Bos taurus QSOX2 – Sulfhydryl oxidase

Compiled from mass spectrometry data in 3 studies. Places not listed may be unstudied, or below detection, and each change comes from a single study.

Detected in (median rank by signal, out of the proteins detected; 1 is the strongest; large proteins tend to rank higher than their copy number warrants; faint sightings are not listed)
  cumulus cells | no. 1400 of 2100 (1 study)
  testis | no. 2600 of 4400 (1 study)
  myoblasts | no. 3300 of 4800 (1 study)

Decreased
  primary bovine myoblast lines derived from skeletal muscle and expanded in culture; conventional differentiation medium vs undifferentiated myoblasts in myoblast medium: 1.7x (n=2)